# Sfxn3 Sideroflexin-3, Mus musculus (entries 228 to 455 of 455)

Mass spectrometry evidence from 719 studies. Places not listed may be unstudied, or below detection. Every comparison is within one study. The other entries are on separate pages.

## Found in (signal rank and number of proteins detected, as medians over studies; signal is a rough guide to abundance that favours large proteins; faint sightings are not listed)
  RAW264.7 cells (Mus musculus with Streptococcus suis) — rank 1500 of 2800 (1 study)
  abscess interface (Mus musculus with Staphylococcus aureus) — rank 1300 of 2200 (1 study)
  Hepa 1-6 cells — rank 2200 of 6100 (2 studies, 2000 to 2400)
  diaphragm — rank 2200 of 6100 (1 study)
  quadriceps muscle — rank 2000 of 4700 (2 studies, 1600 to 2400)
  submandibular gland — rank 1800 of 3900 (1 study)
  left ventricle — rank 2000 of 4900 (3 studies, 1900 to 3100)
  spinal cord neural stem cells — rank 2100 of 5400 (1 study)
  jejunum — rank 2200 of 5400 (3 studies, 2100 to 2200)
  RIL-175 cells — rank 1300 of 1900 (1 study)
  blood myeloid cells — rank 2300 of 6000 (1 study)
  kidney abscess (Mus musculus with Staphylococcus aureus) — rank 1400 of 2100 (1 study)
  forearm bone — rank 2400 of 6400 (1 study)
  intestine — rank 2700 of 7800 (2 studies, 1600 to 3800)
  mIMCD-3 cells — rank 2200 of 5100 (2 studies, 1600 to 2800)
  Neuro-2a cells — rank 2300 of 5200 (4 studies, 960 to 2600)
  heart left ventricle — rank 2200 of 5100 (2 studies, 1900 to 2600)
  pelvis — rank 2500 of 6100 (1 study)
  N9 microglia — rank 2500 of 6300 (1 study)
  cardiac endothelial cells — rank 1500 of 2100 (1 study)
  femur — rank 2600 of 6200 (1 study)
  right atrium — rank 2400 of 5500 (2 studies, 2200 to 2600)
  left atrium — rank 2400 of 5300 (2 studies, 2300 to 2500)
  right ventricle — rank 2300 of 5000 (2 studies, 1800 to 2800)
  Hoxb8-FL cells — rank 1700 of 2600 (1 study)
  soleus muscle — rank 2300 of 4900 (4 studies, 1500 to 2800)
  Th17 cells — rank 2300 of 4600 (2 studies, 2100 to 2500)
  pancreatic cancer cells — rank 2800 of 7100 (1 study)
  heart — rank 2300 of 4700 (20 studies, middle half 2000 to 2500)
  neural stem cells — rank 2800 of 6500 (2 studies, 1600 to 3900)
  leukemia stem cells — rank 2700 of 6100 (2 studies, 2400 to 2900)
  muscle — rank 2000 of 3500 (1 study)
  cytotoxic T cells — rank 2800 of 6600 (5 studies, 2200 to 3000)
  spermatogonia — rank 3000 of 7300 (1 study)
  bone marrow monocytes — rank 2200 of 4100 (1 study)
  liver — rank 2600 of 5700 (42 studies, middle half 1300 to 3400)
  NSC-34 cells — rank 2800 of 6300 (1 study)
  embryo head — rank 3100 of 7400 (1 study)
  lineage-negative bone marrow cells — rank 2400 of 4000 (1 study)
  midbrain — rank 2700 of 5100 (1 study)
  MutuDC cells — rank 3000 of 6400 (1 study)
  embryonic stem cells — rank 3000 of 5900 (10 studies, middle half 2500 to 4000)
  neuroblastoma tumor — rank 3700 of 8200 (2 studies, 3000 to 4400)
  bone marrow pro/pre-B cells — rank 2700 of 4200 (1 study)
  T-cell blasts — rank 2700 of 4100 (1 study)
  fetal liver HSPCs — rank 2600 of 3800 (1 study)
  intestinal organoids — rank 2900 of 4600 (1 study)
  Pfa1 cells — rank 2700 of 4100 (1 study)
  Th2 cells — rank 3800 of 7200 (2 studies, 3500 to 4000)
  round spermatids — rank 3500 of 6100 (2 studies, 3000 to 4100)
  B16 cells — rank 3400 of 5600 (1 study)
  pancreatic epithelial cells — rank 3400 of 5400 (1 study)
  pancreatic cancer organoids — rank 3400 of 5100 (1 study)
  neocortex — rank 3400 of 5100 (1 study)
  spermatocytes — rank 4200 of 7000 (1 study)
  ML-1 cells — rank 4200 of 7000 (1 study)
  MH22a cells — rank 4000 of 6300 (1 study)
  neural progenitor cells — rank 4200 of 6300 (1 study)
  blood progenitor cells — rank 5000 of 8300 (1 study)
  mammary xenograft tumor (Homo sapiens with Mus musculus) — rank 5400 of 8100 (1 study)

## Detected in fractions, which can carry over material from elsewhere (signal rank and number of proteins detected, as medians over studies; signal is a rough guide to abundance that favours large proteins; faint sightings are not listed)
  prefrontal cortex, synaptic membranes — rank 57 of 3100 (1 study)
  hippocampus, synaptic membranes — rank 66 of 2900 (1 study)
  striatum, synaptic membranes — rank 96 of 2700 (2 studies, 44 to 150)
  striatum synaptosomes, synaptosomes — rank 100 of 2500 (1 study)
  retina, membranes — rank 110 of 2600 (2 studies)
  striatum, synaptic mitochondria — rank 75 of 1000 (1 study)
  cortical neuron soma, soma — rank 180 of 5800 (1 study)
  brain, mitochondria — rank 120 of 2400 (3 studies, 50 to 140)
  hippocampus, P2 membrane fraction — rank 140 of 2900 (1 study)
  cortical neuron neurites, neurites — rank 190 of 4500 (1 study)
  cerebellum, synaptic membranes — rank 170 of 3000 (1 study)
  hippocampus, synaptosomes — rank 190 of 3900 (6 studies, 99 to 530)
  tail tendon, soluble fraction — rank 160 of 2600 (1 study)
  cerebellar neurons, axons — rank 110 of 1100 (1 study)
  synaptosomes — rank 160 of 2300 (2 studies, 120 to 200)
  brain microvessels, microvascular fragments — rank 320 of 9100 (1 study)
  hippocampus, autophagic vesicles — rank 150 of 1800 (1 study)
  bone marrow, membranes — rank 360 of 8500 (1 study)
  GT1-7 cells, mitochondria — rank 250 of 3400 (1 study)
  cerebral cortex, synaptosomes — rank 340 of 6400 (2 studies, 270 to 410)
  spleen, integral membranes — rank 200 of 2200 (1 study)
  brain, synaptic vesicles — rank 250 of 3100 (1 study)
  forebrain, integral membranes — rank 200 of 1900 (1 study)
  striatum, synaptosomes — rank 310 of 4300 (2 studies, 82 to 530)
  GT1-7 cells, light organelle pellet — rank 280 of 3500 (1 study)
  cerebral cortex, synaptic fraction — rank 200 of 1700 (1 study)
  cerebral cortex, synaptic membranes — rank 170 of 1100 (1 study)
  cerebral cortex, synaptoneurosomes — rank 380 of 5500 (2 studies, 120 to 650)
  C2C12 cells, nucleus — rank 400 of 5800 (1 study)
  brain, mitochondrial-derived vesicles — rank 96 of 330 (1 study)
  brain, membranes — rank 330 of 3900 (3 studies, 150 to 340)
  brain and spinal cord, myelin — rank 360 of 4400 (1 study)
  tail tendon, high salt/SDS extract — rank 190 of 1100 (1 study)
  retina photoreceptor segments, photoreceptor segments — rank 310 of 3000 (1 study)
  hippocampus, FACS-sorted mossy fiber synaptosomes — rank 290 of 2400 (1 study)
  brain, synaptoneurosomes — rank 390 of 4300 (1 study)
  urinary bladder, integral membranes — rank 260 of 1800 (1 study)
  cortical neurons, axons — rank 210 of 1100 (1 study)
  kidney tubular epithelial cells, mitochondria — rank 260 of 1400 (1 study)
  brain, myelin — rank 270 of 1300 (2 studies, 230 to 300)
  splenic dendritic cells, intracellular compartment — rank 280 of 1500 (1 study)
  lung, integral membranes — rank 350 of 2200 (1 study)
  inferior colliculus, synaptosome-enriched P2 fraction — rank 530 of 4700 (1 study)
  embryonic fibroblasts, membranes — rank 480 of 3700 (1 study)
  sciatic nerve, myelin — rank 260 of 1000 (1 study)
  mesothelial cells, membranes — rank 680 of 6000 (1 study)
  pancreas, extracellular matrix-enriched fraction — rank 310 of 1200 (1 study)
  brain, extracellular vesicles — rank 420 of 2100 (1 study)
  kidney, mitochondria — rank 380 of 1600 (1 study)
  induced regulatory T cells, cell surface — rank 480 of 2400 (1 study)
  splenic dendritic cells, plasma membrane — rank 370 of 1400 (1 study)
  small intestinal epithelial cells, membranes — rank 860 of 6400 (1 study)
  kidney, extracted fraction — rank 600 of 2300 (1 study)
  cerebral cortex, cytosol — rank 1200 of 8200 (1 study)
  frontal cortex, synaptosomes — rank 760 of 3000 (1 study)
  iKras PDAC cells, OOPS organic phase — rank 730 of 2600 (1 study)
  primary myoblasts, cytoplasm — rank 900 of 3800 (1 study)
  spinal cord, insoluble fraction — rank 1000 of 3800 (1 study)
  heart, membranes — rank 1200 of 4900 (1 study)

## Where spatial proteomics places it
  mitochondrion — cortical neurons, RAW264.7 cells

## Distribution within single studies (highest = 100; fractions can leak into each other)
  left atrium 100, right atrium 98, right ventricle 47, left ventricle 38
  glomerular endothelial cells 100, mesangial cells 68, podocytes 27
  brain 100, kidney 43, liver 21
  intestinal smooth muscle 100, intestinal crypt (Paneth cell-enriched) 50, intestinal villus 40
  lung 100, kidney 33, spleen 17, thymus 8
  cultured microglia 100, microglia 41, BV-2 cells 26
  brain 100, kidney 28, liver 21
  brain 100, stomach 59, lung 39, large intestine 20, down to liver 4
  fractions of neural stem cells: whole 100, nucleus 85, cytosol 49
  fractions of 4T1 cells: 2800 g pellet 100, blebbisomes 62, motile vesicles 58, large extracellular vesicles 19, down to small extracellular vesicles 1

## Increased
  Lactobacillus reuteri lysate vs untreated, day 8 of differentiation — 3T3-L1 adipocytes differentiated in culture — 1.5x (n=4)
  rapamycin vs no rapamycin, both with anti-IgM + anti-CD40 + IL-4 — primary B cells from mouse lymph nodes, activated in culture — 1.9x (n=3)
  MYCi361 vs untreated, both activated — primary B cells from mouse lymph nodes — 1.6x (n=3)
  quizartinib (24 h) vs untreated — mouse Ba/F3 cells expressing FLT3-ITD with the insertion in the juxtamembrane domain — 1.9x (n=4)
  Compound 27 Elovl1 inhibitor (7 days) vs vehicle — membrane fraction of bone marrow cells from INR leukemic mice co-cultured with bone marrow endothelial cells — 2.1x (n=3)
  4 weeks vs 1 week of age — brain of C57BL/6J mice — 2.4x (n=9)
  Zbed6 knockout vs wild type — C2C12 mouse myoblast cells — 1.9x
  24 h starvation vs untreated — cultured Kras-driven mouse cancer cells (PMXS vector control line) — 1.4x (n=3)
  CYLD-deficient vs wild-type, day 3 of reprogramming — mouse embryonic fibroblasts and early iPSC colonies during reprogramming with Yamanaka factors — 2.1x (n=3)
  2i + LIF medium vs serum + LIF medium — 46C mouse embryonic stem cells — 2.1x (n=2)
  8 weeks high-fat diet vs 8 weeks regular chow — epididymal visceral white adipose tissue of mice — 2.1x (n=5)
  4 weeks high-fat diet then 4 weeks chow vs 8 weeks regular chow — epididymal visceral white adipose tissue of mice — 2.3x (n=5)
  50 nM rapamycin (40 h) vs DMSO in control cells — mouse EPP2 pancreatic cancer cells with doxycycline-induced Cas9 — 1.6x (n=5)
  Elp3 knockout vs control, both with 50 nM rapamycin — mouse EPP2 pancreatic cancer cells with doxycycline-induced Cas9 — 1.7x (n=5)
  50 nM rapamycin (40 h) vs DMSO in Ctu1 knockout cells — mouse EPP2 pancreatic cancer cells with doxycycline-induced Cas9 — 2.2x (n=5)
  50 nM rapamycin (40 h) vs DMSO in Elp3 knockout cells — mouse EPP2 pancreatic cancer cells with doxycycline-induced Cas9 — 2.3x (n=5)
  AAV wild-type Rbm20 vs PBS, in wild-type mice — hearts of mice — 1.4x (n=4)
  differentiated enterocyte-like state (Wnt inhibition with IWP-2) vs crypt-like state (Wnt stimulation with CHIR99021) — mini-gut organoids grown from mouse Lgr5+ intestinal stem cells in Matrigel — 2x (n=3)
  differentiated (Wnt inhibition, IWP-2) vs crypt-like (Wnt stimulation, CHIR99021) — mini-gut organoids grown in Matrigel from mouse Lgr5+ intestinal stem cells — 2.1x (n=3)
  4 weeks vs 1 week of age — kidney of C57BL/6J mice — 1.9x (n=10)
  old (20 months) vs young (3 months) — left ventricle of male C57BL/6J mice — 1.6x (n=5)
  hepatocyte-specific Atg7 knockout vs control — cytoplasmic fraction of livers from 3-month-old C57BL/6 mice — 4.6x
  lorlatinib vs DMSO — mouse lung tumor-derived cells expressing Eml4-Alk variant 1 — 3.4x (n=4)
  Ndufs4 knockout vs non-targeting control — allograft tumors of mouse melanoma cells grown in C57BL/6 mice — 1.3x (n=4)
  tirapazamine-resistant subline (kept in 5 µM tirapazamine) vs parental line — mouse MH22a hepatoma cells — 1.3x (n=3)
  RNF185 shRNA knockdown vs empty pLKO vector control — mouse prostate cancer MPC3 cells — quantified only in RNF185 knockdown (n=3)
  E15.5 vs E14 — neocortex lysate of CD-1 mice — 2.7x (n=3)
  P0 vs E17 — neocortex lysate of CD-1 mice — 1.8x (n=3)
  Pkp2 conditional knockout vs control — right ventricle of mice — 1.3x (n=5)
  round spermatids vs late diplotene spermatocytes — sorted male germ cells from mouse testis — 3.7x (n=3)
  4 weeks vs 1 week of age — spleen of C57BL/6J mice — 1.9x (n=10)
  human aromatase overexpression (AROM+) vs wild type — testis of 11-month-old male mice — 1.5x (n=3)
  NHWD870 (4 mg/kg, 3 weeks) vs untreated — testis of six-week-old male C57 mice — 1.4x (n=3)

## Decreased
  LPS + IL-4 stimulation vs naive — primary B cells from mouse lymph nodes, activated in culture — 2.4x (n=3)
  activated vs naive — primary B cells from mouse lymph nodes — 2.2x (n=3)
  LPS and IL-4 (24 h) vs naive — CD19+ B cells sorted from lymph nodes of adult C57BL/6 mice — 2.2x (n=3)
  TLR9 ligand added vs none, in wild-type B cells stimulated with anti-IgM and anti-CD40 — splenic CD23+ B cells from mice, purified and stimulated in vitro — 1.8x (n=4)
  TLR9 ligand added vs none, in Rock1 knockout B cells stimulated with anti-IgM and anti-CD40 — splenic CD23+ B cells from mice, purified and stimulated in vitro — 1.8x (n=4)
  anti-CD40 (40 h) vs naive — B cells purified from lymph nodes of adult C57BL/6 mice — 1.5x (n=3)
  anti-CD40 + IL-4 (40 h) vs naive — B cells purified from lymph nodes of adult C57BL/6 mice — 3.9x (n=3)
  anti-IgM (40 h) vs naive — B cells purified from lymph nodes of adult C57BL/6 mice — 4.9x (n=3)
  anti-IgM + anti-CD40 (40 h) vs naive — B cells purified from lymph nodes of adult C57BL/6 mice — 6.2x (n=3); this study has 2 more such comparisons
  chronic inflammation vs control, in CD11b-low precursors — Ly6C-high CD11b-low monocytes (homeostatic osteoclast precursors) sorted from bone marrow of mice — 1.6x (n=4)
  Cct8 knockout vs wild type, resting — naive CD4 T cells sorted from lymph nodes of mice — 2.9x (n=3)
  FOXK1 overexpression vs empty vector, both activated with CD3/CD28 for 24 h — primary CD4+ T cells from mice transduced with a Foxk1 vector vs primary CD4+ T cells from mice transduced with an empty vector — 1.9x (n=4)
  FOXK1 overexpression vs empty vector, both activated with CD3/CD28 for 48 h — primary CD4+ T cells from mice transduced with a Foxk1 vector vs primary CD4+ T cells from mice transduced with an empty vector — 2.1x (n=4)
  CD3/CD28 stimulation for 48 h vs not stimulated, Foxk1 knockout — CD8+ T cells from wild-type mice — 5.2x (n=4)
  wild-type C. rodentium-attached cells (6 dpi) vs uninfected — EpCAM+ colonic epithelial cells sorted from distal colon of C57BL/6 mice — 4.8x (n=3)
  CRM12 C. rodentium-attached cells (6 dpi) vs uninfected — EpCAM+ colonic epithelial cells sorted from distal colon of C57BL/6 mice — 3.5x (n=3)
  Usp30 knockout vs wild type, IL-2 maintained — in vitro activated cytotoxic T lymphocytes from mouse, maintained in IL-2 — 3.1x (n=4)
  Usp30 knockout vs wild type, both restimulated with anti-CD3 for 4.5 h — in vitro activated cytotoxic T lymphocytes from mouse, maintained in IL-2 — 2.7x (n=4)
  Usp30 knockout vs wild type, both restimulated with anti-CD3 for 4.5 h plus cycloheximide — in vitro activated cytotoxic T lymphocytes from mouse, maintained in IL-2 — 3.3x (n=4)
  day 3 vs day 0 of reprogramming, wild-type — mouse embryonic fibroblasts and early iPSC colonies during reprogramming with Yamanaka factors — 2.1x (n=3)
  XO vs XX wild type — female 1.8 XX mouse embryonic stem cells — 2.2x (n=6)
  LPS (24 h) vs untreated, in wild type cells — immortalized adult-derived mouse microglial (IMG) cells — 1.6x (n=3)
  LPS (24 h) vs untreated, in Kdm5b knockout cells — immortalized adult-derived mouse microglial (IMG) cells — 1.7x (n=3)
  high-fat diet-induced obesity vs chow-fed control — inguinal white adipose tissue of adult male C57BL/6J mice — 1.5x (n=5)
  wild-type Citrobacter rodentium infection vs uninfected — intestinal epithelial cells isolated from the colon of mice — 2.7x (n=2)
  lean-mouse adipocyte EVs (ultracentrifugation) vs vehicle — SILAC heavy-labelled mouse MIN6 insulinoma cells — 1.8x (n=4)
  24 h activation with anti-CD3/CD28 vs resting, young mice — naive CD4+ T cells purified from spleens of mice — 1.8x (n=3)
  valinomycin vs vehicle — mouse NIH-3T3 fibroblasts — 3.3x (n=3)
  IFN-γ activation vs resting — phagosomes isolated from RAW264.7 mouse macrophages — 3.1x (n=3)
  activated (CD11a-positive) vs control (CD11a-negative) CD4+ T cells, in wild-type mice — flow-sorted splenic CD4+ T cells from Plasmodium chabaudi-infected mice at day 6 of infection — 2.1x (n=3)
  activated (CD11a-positive) vs control (CD11a-negative) CD4+ T cells, in P2rx7 knockout mice — flow-sorted splenic CD4+ T cells from Plasmodium chabaudi-infected mice at day 6 of infection — 1.6x (n=3)
  oim/oim vs wild type, C57BL/6J background — tail tendon of 18-week-old female C57BL/6J mice, high-salt and SDS extract fraction — 2.2x (n=3)

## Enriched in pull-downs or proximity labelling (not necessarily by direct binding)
  astrocyte TurboID endfoot pull-down vs tdTomato control pull-down, both PBS-injected — streptavidin pull-downs of biotinylated proteins from isolated cortical blood vessels of adult mice with astrocyte-specific AAV expression — 3.9x (n=3)
  astrocyte TurboID endfoot pull-down vs tdTomato control pull-down, both LPS-injected — streptavidin pull-downs of biotinylated proteins from isolated cortical blood vessels of adult mice with astrocyte-specific AAV expression — 5.9x (n=3)
  Twinkle-K320E-APEX2 vs empty vector — APEX2 proximity-labelling streptavidin pull-downs from mouse C2C12 myoblasts — quantified only in K320E-APEX2 (n=3)
  VGLL3-Flag pull-down vs empty vector control, differentiated myotubes — anti-FLAG pull-downs from mouse C2C12 myotubes differentiated for 72 h and transduced with retrovirus — 2.1x (n=3)
  anti-Menin pull-down vs control IgG pull-down — cerebral cortex of E18.5 mouse embryos — 9.2x (n=2)
  HDAC1-FLAG pull-down vs control pull-down — anti-FLAG pull-downs from mouse embryonic fibroblasts — 6.9x (n=4)
  ATG7(2) pull-down vs empty vector pull-down — anti-FLAG pull-downs from Atg7 knockout mouse embryonic fibroblasts — 2.3x (n=3)
  HRP-coated E. coli phagosome labeling vs unlabeled E. coli control — phagosome lumen proximity-labeling pull-downs from immortalized mouse bone marrow-derived macrophages — quantified only in HRP E. coli (n=3)
  photocatalyst CAT-S labeling vs no-catalyst control — streptavidin pull-downs of mitochondrial proximity-labeled proteins from dissociated kidney cells of healthy C57BL/6 mice — 4.1x (n=3)
  anti-DDX41 pull-down from wild-type vs IgG control pull-down — anti-DDX41 or IgG immunoprecipitates from mouse retina — 2.3x (n=4)
  B2 SINE 3' fragment RNA pull-down vs biotin-only pull-down — sciatic nerve axoplasm of mice, pulled down with biotinylated RNA — 2.6x (n=3)

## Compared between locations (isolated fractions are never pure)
  MoVes vs small EVs — extracellular vesicles from mouse 4T1 breast cancer cells — 88x higher (n=3)
  MoVes vs large EVs — extracellular vesicles from mouse 4T1 breast cancer cells — 2.6x higher (n=3)
  isolated brain endothelial cells vs full brain tissue — Mus musculus — 1.7x lower (n=4)
  cerebellum vs hippocampus, males — Mus musculus synaptic membranes — 1.7x lower (n=4)
  cerebellum vs frontal cortex — Mus musculus — 1.7x lower (n=8)
  dentate gyrus granule cells vs CA pyramidal cells — Mus musculus — 2x lower (n=2)
  distal vs proximal colon epithelium — Mus musculus — 1.8x higher (n=4)
  crypt region (Paneth cell-enriched) vs smooth muscle — laser-capture microdissected regions of mouse small intestine — 2x lower (n=3)
  kidney vs brain — Mus musculus — 2.3x lower (n=2)
  kidney vs brain — Mus musculus — 3.6x lower (n=2)
  kidney vs liver, ZT7 — Mus musculus nuclear extract — 3.8x higher (n=3)
  left atrium vs left ventricle — heart tissue of mice — 2.6x higher (n=3)
  liver vs brain — Mus musculus — 4.9x lower (n=2)
  lung vs kidney — Mus musculus — 2.6x higher (n=3)
  lung vs liver, ZT7 — Mus musculus nuclear extract — 5.7x higher (n=3)
  podocytes vs endothelial cells — Mus musculus — 3.8x lower (n=5)
  preCFU-E vs preMegE, both wild type — Mus musculus — 1.6x lower (n=3)
  outer nuclear layer vs photoreceptor segments, in control mice — Mus musculus — 4.9x lower (n=6)
  tendon vs central muscle — soleus muscle of mice, dissected into parts — 2.5x higher (n=4)
  thymus vs spleen — Mus musculus — 2.4x lower (n=3)

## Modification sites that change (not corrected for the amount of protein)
  S311 phosphorylation (Q91V61): pilocarpine-induced status epilepticus vs mock treatment, both 24 h after, diazepam given to both — hippocampus of adult male C57BL/6N mice — 1.3x higher (n=4)